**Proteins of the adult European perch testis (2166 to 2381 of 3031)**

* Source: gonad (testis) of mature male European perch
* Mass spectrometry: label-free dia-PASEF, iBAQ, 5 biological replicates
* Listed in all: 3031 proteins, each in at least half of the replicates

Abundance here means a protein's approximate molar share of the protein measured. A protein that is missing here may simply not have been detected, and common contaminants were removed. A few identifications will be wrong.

rank,gene_or_accession,protein_name,abundance (ppm),detected_in
2166,A0A484C698,Rho-GAP domain-containing protein,12,5/5
2167,A0A484CZB7,Hyaluronan-mediated motility receptor C-terminal domain-containing protein,12,4/5
2168,A0A6A5DNI9,Zinc finger and BTB domain containing 47b,12,5/5
2169,A0A484BZE5,Coiled-coil domain-containing protein 146,12,5/5
2170,EPR50_G00183400,ribonuclease H,12,5/5
2171,A0A6A5ECU8,RAS guanyl-releasing protein 2,12,5/5
2172,A0A6A5EB41,Ubiquitin-like domain-containing protein,12,5/5
2173,PFLUV_G00076920,Ig-like domain-containing protein,12,5/5
2174,EPR50_G00206990,Spectrin beta chain,12,5/5
2175,PFLUV_G00088720,Pyrin domain-containing protein,12,5/5
2176,A0A484DAK6,HAP1 N-terminal domain-containing protein,12,4/5
2177,A0A6A5FQJ7,Adhesion G protein-coupled receptor L1-like,12,5/5
2178,A0A484DED0,Phosphoinositide phospholipase C,12,5/5
2179,A0A484BYD3,"NADH-ubiquinone oxidoreductase 75 kDa subunit, mitochondrial",12,5/5
2180,A0A6A5DWM1,Phospholipid-transporting ATPase,12,5/5
2181,PFLUV_G00127300,Neurogenic mastermind-like N-terminal domain-containing protein,12,4/5
2182,EPR50_G00186060,Bromo domain-containing protein,12,5/5
2183,A0A6A5E248,Myomesin-1,12,5/5
2184,A0A6A5EEK7,Cerebellar degeneration-related protein 2-like,12,3/5
2185,PFLUV_G00026730,GLTSCR protein conserved domain-containing protein,11,5/5
2186,PFLUV_G00236790,Beta/gamma crystallin 'Greek key' domain-containing protein,11,5/5
2187,EPR50_G00078140,Coiled-coil domain-containing protein 30,11,5/5
2188,A0A6A5ERU8,RUN domain-containing protein,11,5/5
2189,A0A6A5EVE6,GEM-interacting protein,11,5/5
2190,A0A6A5FSK5,Sodium channel and clathrin linker 1,11,5/5
2191,A0A6A5FR92,non-specific serine/threonine protein kinase,11,4/5
2192,PFLUV_G00074030,DUF4590 domain-containing protein,11,4/5
2193,A0A484C0X1,Uncharacterized protein,11,5/5
2194,A0A6A5EXX6,SANT domain-containing protein,11,5/5
2195,A0A484D569,C2H2-type domain-containing protein,11,5/5
2196,A0A6A5EY09,Alpha-mannosidase,11,5/5
2197,A0A6A5FHR5,RUN domain-containing protein,11,4/5
2198,EPR50_G00120630,Extended synaptotagmin-like protein 3,11,5/5
2199,A0A484DI38,Cleft lip and palate transmembrane protein 1,11,4/5
2200,A0A6A5EZ87,Protein kinase domain-containing protein,11,5/5
2201,EPR50_G00158980,CKK domain-containing protein,11,5/5
2202,EPR50_G00144050,Phosphatidylinositol 4-kinase beta,11,5/5
2203,A0A6A5EP47,Inhibitor of nuclear factor kappa-B kinase subunit alpha,11,5/5
2204,EPR50_G00121030,PCI domain-containing protein,11,5/5
2205,A0A6A5E995,Plasmalemma vesicle-associated protein,11,5/5
2206,A0A484BZC8,RNA helicase,11,5/5
2207,A0A484C4Y4,C2 domain-containing protein,11,5/5
2208,PFLUV_G00220780,RNA helicase,11,5/5
2209,EPR50_G00215600,FHA domain-containing protein,11,5/5
2210,PFLUV_G00146220,Collagen IV NC1 domain-containing protein,11,5/5
2211,A0A6A5FIG3,Aspartate aminotransferase,11,4/5
2212,A0A484CRF7,RING-type domain-containing protein,11,5/5
2213,A0A6A5FAK6,Tensin-2-like,11,5/5
2214,PFLUV_G00098200,Uncharacterized protein,11,5/5
2215,A0A484D9K8,Aromatic-L-amino-acid decarboxylase,11,3/5
2216,A0A6A5EI39,Disintegrin domain-containing protein,11,5/5
2217,A0A6A5EBJ3,Uncharacterized protein,11,4/5
2218,A0A6A5FCR1,FAM65 N-terminal domain-containing protein,11,5/5
2219,A0A6A5ESK7,Tyrosine--tRNA ligase,11,5/5
2220,A0A484CHY3,Cyclin-dependent kinase 12,11,4/5
2221,A0A484CX01,MCF.2 cell line derived transforming sequence a,11,5/5
2222,A0A484CMX1,C3H1-type domain-containing protein,11,4/5
2223,A0A6A5F5Z3,TROVE domain-containing protein,11,5/5
2224,A0A484D864,Protein kinase domain-containing protein,11,5/5
2225,EPR50_G00047650,Piwi-like protein 2,11,5/5
2226,PFLUV_G00006040,NTR domain-containing protein,11,4/5
2227,A0A6A5FB82,Translation elongation factor EF1B beta/delta subunit guanine nucleotide exchange domain-containing protein,11,5/5
2228,PFLUV_G00227710,ZSWIM4-8 C-terminal domain-containing protein,11,5/5
2229,A0A484CH97,SH3 domain-containing protein,11,4/5
2230,A0A6A5FF60,non-specific serine/threonine protein kinase,11,5/5
2231,A0A6A5FFL2,F-actin monooxygenase,11,5/5
2232,A0A6A5EQK6,Myosin motor domain-containing protein,11,5/5
2233,A0A6A5F6L2,Transcription initiation factor TFIID subunit 2,11,5/5
2234,A0A484DQB7,Secretory phospholipase A2 receptor,11,5/5
2235,PFLUV_G00265940,VWFD domain-containing protein,11,5/5
2236,PFLUV_G00084670,DNA repair and recombination protein RAD54B,11,5/5
2237,A0A6A5F1Z2,ceramidase,11,4/5
2238,PFLUV_G00264820,Plakophilin 2,11,5/5
2239,EPR50_G00131650,Actin interacting protein 3-like C-terminal domain-containing protein,11,5/5
2240,A0A484CXC2,Dedicator of cytokinesis protein 2,11,5/5
2241,A0A484D9Q5,Little elongation complex subunit 1,11,5/5
2242,EPR50_G00152510,Sema domain-containing protein,11,4/5
2243,EPR50_G00012620,Phosphodiesterase,11,5/5
2244,A0A484DMW7,Peptidase M12B domain-containing protein,11,5/5
2245,PFLUV_G00159300,HMG box domain-containing protein,11,5/5
2246,A0A6A5F1L9,Anion exchange protein,11,5/5
2247,A0A484CJ04,Calponin-homology (CH) domain-containing protein,11,5/5
2248,A0A484CR89,Cadherin domain-containing protein,11,5/5
2249,PFLUV_G00251960,Phosphodiesterase,11,4/5
2250,A0A484C7K1,Ig-like domain-containing protein,11,3/5
2251,A0A484D6W0,UDENN domain-containing protein,11,5/5
2252,A0A6A5FNG7,PNK FHA domain-containing protein,11,5/5
2253,A0A6A5E0I4,Neurabin-1,11,4/5
2254,PFLUV_G00245410,Uncharacterized protein,11,5/5
2255,A0A6A5FFY3,C2H2-type domain-containing protein,11,3/5
2256,PFLUV_G00133920,AAA+ ATPase domain-containing protein,11,5/5
2257,EPR50_G00019590,Regulator of G-protein signaling 12b,11,5/5
2258,A0A484DM71,VWFA domain-containing protein,11,4/5
2259,A0A484DGL1,Uncharacterized protein,11,4/5
2260,A0A484CJ52,Phosphodiesterase,11,5/5
2261,A0A6A5EDU1,"1-phosphatidylinositol 4,5-bisphosphate phosphodiesterase gamma",11,5/5
2262,A0A6A5ELS1,Non-specific serine/threonine protein kinase,11,5/5
2263,A0A484CWP6,Matrin-type domain-containing protein,11,5/5
2264,A0A6A5E957,Ig-like domain-containing protein,11,3/5
2265,A0A6A5F0F9,Oxysterol-binding protein,11,5/5
2266,A0A484C916,ERCC4 domain-containing protein,11,5/5
2267,PFLUV_G00117410,DUF4592 domain-containing protein,11,5/5
2268,A0A6A5EMS0,FERM domain-containing protein,11,5/5
2269,A0A6A5FM79,C2H2-type domain-containing protein,11,5/5
2270,A0A6A5ECC4,Leucine-rich repeat flightless-interacting protein 2,11,5/5
2271,A0A6A5EU39,Mtr4 exosome RNA helicase,11,5/5
2272,PFLUV_G00257060,Mannose receptor C-type 1,11,4/5
2273,PFLUV_G00090880,RING-type domain-containing protein,11,5/5
2274,A0A6A5EZR3,"Beta-1,4-mannosyl-glycoprotein 4-beta-N-acetylglucosaminyltransferase",11,5/5
2275,A0A6A5FKU4,Protein turtle homolog B-like,11,5/5
2276,A0A6A5ERQ6,Catenin delta-1,11,5/5
2277,EPR50_G00037840,FAM83 N-terminal domain-containing protein,11,5/5
2278,A0A484DNS2,PPM-type phosphatase domain-containing protein,11,5/5
2279,PFLUV_G00107200,MYND-type domain-containing protein,11,4/5
2280,A0A6A5FB19,"Membrane-associated guanylate kinase, WW and PDZ domain-containing protein 2",11,5/5
2281,A0A6A5EDT3,Regulating synaptic membrane exocytosis 2,11,5/5
2282,A0A6A5FDW0,Potassium channel voltage dependent KCNQ C-terminal domain-containing protein,11,5/5
2283,A0A6A5F9I7,Aminopeptidase,11,5/5
2284,A0A6A5FB32,RasGAP-activating-like protein 1,11,5/5
2285,PFLUV_G00260210,Cadherin-like beta sandwich domain-containing protein,11,5/5
2286,A0A484CI24,C2H2-type domain-containing protein,11,5/5
2287,A0A484CP70,Neural cell adhesion molecule 1a,11,3/5
2288,A0A484DKL2,Brain-specific angiogenesis inhibitor 1-associated protein 2-like protein 2,11,5/5
2289,A0A484DB08,Protein kinase domain-containing protein,11,5/5
2290,A0A484C6P9,Uncharacterized protein,11,4/5
2291,A0A484CNU7,Contactin associated protein like 3,11,5/5
2292,PFLUV_G00218130,Myosin heavy chain 6,11,5/5
2293,A0A6A5EUL8,N-acetyltransferase domain-containing protein,10,5/5
2294,A0A484C4F7,Tonsoku-like protein,10,5/5
2295,EPR50_G00191120,Centromere protein J C-terminal domain-containing protein,10,5/5
2296,PFLUV_G00141520,Inactive dipeptidyl peptidase 10-like,10,5/5
2297,EPR50_G00144390,Bromo domain-containing protein,10,5/5
2298,A0A484BYI8,FERM and PDZ domain-containing protein 4,10,5/5
2299,A0A6A5DTA7,Netrin receptor DCC,10,5/5
2300,EPR50_G00170090,Tyrosine-protein phosphatase non-receptor type 13,10,5/5
2301,A0A484CAF0,RING-type domain-containing protein,10,5/5
2302,A0A484CEI2,ASD2 domain-containing protein,10,5/5
2303,A0A484C0R4,Protein bicaudal D homolog 1-like,10,5/5
2304,EPR50_G00059240,Brevican,10,4/5
2305,A0A484DBP0,Sema domain-containing protein,10,5/5
2306,A0A6A5EAM5,HP domain-containing protein,10,5/5
2307,PFLUV_G00149020,Telomere-associated protein Rif1 N-terminal domain-containing protein,10,4/5
2308,A0A6A5E4G9,Sulfotransferase,10,5/5
2309,A0A6A5DW30,BCL-6 corepressor non-ankyrin-repeat domain-containing protein,10,5/5
2310,A0A484CNN0,Importin N-terminal domain-containing protein,10,5/5
2311,PFLUV_G00178440,Tyrosine-protein kinase,10,5/5
2312,A0A6A5FPT6,Retinoblastoma-like 1 (p107),10,5/5
2313,A0A6A5FHC4,UmuC domain-containing protein,10,3/5
2314,A0A484D9B5,Pyruvate kinase,10,5/5
2315,A0A6A5E6S5,"ArfGAP with SH3 domain, ankyrin repeat and PH domain 3",10,4/5
2316,A0A484C8Z0,PHD-type domain-containing protein,10,5/5
2317,EPR50_G00060830,RNA helicase,10,5/5
2318,A0A6A5EJM0,"Aconitate hydratase, mitochondrial",10,5/5
2319,A0A484DG66,SEC7 domain-containing protein,10,5/5
2320,A0A6A5EC41,Death domain-containing protein,10,5/5
2321,A0A484CCD4,Guanylate cyclase,10,4/5
2322,A0A484CR21,VWFA domain-containing protein,10,5/5
2323,EPR50_G00176470,ARID domain-containing protein,10,4/5
2324,PFLUV_G00077830,Regulator of G-protein signaling 3,10,5/5
2325,PFLUV_G00219780,Kinesin motor domain-containing protein,10,5/5
2326,A0A484C1G4,Fibronectin type-III domain-containing protein,10,4/5
2327,A0A6A5EA51,poly(ADP-ribose) glycohydrolase,10,5/5
2328,A0A6A5FM06,PGC-1 and ERR-induced regulator in muscle protein 1,10,5/5
2329,A0A484C2L7,Inactive rhomboid protein,10,5/5
2330,PFLUV_G00004590,Pentacotripeptide-repeat region of PRORP domain-containing protein,10,4/5
2331,PFLUV_G00024400,FMP27/BLTP2/Hobbit GFWDK motif-containing RBG unit domain-containing protein,10,5/5
2332,A0A6A5FB05,FERM domain-containing protein,10,5/5
2333,A0A6A5EDV7,Actinin alpha 3b,10,5/5
2334,EPR50_G00189190,non-specific serine/threonine protein kinase,10,5/5
2335,A0A6A5ELU7,Importin N-terminal domain-containing protein,10,5/5
2336,A0A6A5FS53,Cadherin domain-containing protein,10,5/5
2337,PFLUV_G00149410,1-phosphatidylinositol-3-phosphate 5-kinase,10,5/5
2338,PFLUV_G00150220,Trichohyalin-like,10,5/5
2339,PFLUV_G00195910,Protein kinase domain-containing protein,10,5/5
2340,A0A484DHR8,Homeobox domain-containing protein,10,5/5
2341,PFLUV_G00213660,Calpain catalytic domain-containing protein,10,4/5
2342,A0A484CAN2,DH domain-containing protein,10,5/5
2343,EPR50_G00223560,RabBD domain-containing protein,10,4/5
2344,A0A6A5EN52,UDP-glucuronosyltransferase,10,3/5
2345,A0A6A5ESL5,MYND-type domain-containing protein,10,5/5
2346,A0A6A5F947,Phospholipid-transporting ATPase,10,5/5
2347,EPR50_G00207240,Polycomb group protein ASXL2,10,5/5
2348,EPR50_G00188590,ZZ-type domain-containing protein,10,5/5
2349,PFLUV_G00058990,Rho-GAP domain-containing protein,10,5/5
2350,A0A484CCN0,PH domain-containing protein,10,5/5
2351,A0A6A5EF06,UDENN domain-containing protein,10,4/5
2352,PFLUV_G00113270,BTB domain-containing protein,10,5/5
2353,A0A484BYE4,non-specific serine/threonine protein kinase,10,5/5
2354,EPR50_G00018170,Methylcytosine dioxygenase TET,10,5/5
2355,A0A6A5FP58,adenylate cyclase,10,5/5
2356,PFLUV_G00181410,Myosin-11,10,5/5
2357,A0A484DDI1,Interferon-induced GTP-binding protein Mx,9.9,5/5
2358,A0A484D3R4,Retinoblastoma-like protein 2,9.9,5/5
2359,PFLUV_G00248160,Myosin tail domain-containing protein,9.9,5/5
2360,A0A6A5DUG5,"Membrane-associated guanylate kinase, WW and PDZ domain-containing protein 2",9.9,5/5
2361,EPR50_G00109370,FH2 domain-containing protein,9.9,4/5
2362,PFLUV_G00014210,Palmitoyltransferase,9.9,5/5
2363,PFLUV_G00256240,Mif2/CENP-C cupin domain-containing protein,9.9,5/5
2364,A0A484CM09,Calx-beta domain-containing protein,9.8,5/5
2365,A0A6A5FGR3,Fibrillar collagen NC1 domain-containing protein,9.8,5/5
2366,PFLUV_G00216090,DNA-dependent metalloprotease SPRTN,9.8,5/5
2367,EPR50_G00083050,CARMIL C-terminal domain-containing protein,9.8,5/5
2368,A0A6A5FMH5,[Histone H3]-dimethyl-L-lysine(36) demethylase,9.8,5/5
2369,PFLUV_G00198260,Peptidylglycine monooxygenase,9.8,5/5
2370,A0A484CGU6,Adhesion G protein-coupled receptor L1,9.8,5/5
2371,EPR50_G00016910,Rab-GAP TBC domain-containing protein,9.8,5/5
2372,EPR50_G00012770,Spindle assembly checkpoint component MAD1,9.8,4/5
2373,A0A6A5F3C5,Contactin-associated protein-like 4,9.7,3/5
2374,PFLUV_G00205700,Myosin motor domain-containing protein,9.7,5/5
2375,PFLUV_G00228950,Protein Jade-1,9.7,5/5
2376,A0A484D313,SH3 and multiple ankyrin repeat domains protein 3,9.7,4/5
2377,A0A484C3F7,E3 ubiquitin-protein ligase,9.7,5/5
2378,A0A6A5F190,CUB domain-containing protein,9.7,5/5
2379,A0A484BY60,Inactive dual specificity phosphatase 27,9.7,4/5
2380,A0A6A5EIN5,TBC1 domain family member 8B,9.7,5/5
2381,PFLUV_G00259020,SAM domain-containing protein,9.7,4/5